LOC100788475 – AAA+ ATPase domain-containing protein, Glycine max

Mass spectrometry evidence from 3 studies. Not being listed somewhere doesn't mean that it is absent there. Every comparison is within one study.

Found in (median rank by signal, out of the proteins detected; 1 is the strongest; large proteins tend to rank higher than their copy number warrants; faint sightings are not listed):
- leaf; rank 790 of 7200 (1 study)
- alternative protein food; rank 930 of 4300 (1 study)
- seed; rank 1600 of 3500 (1 study)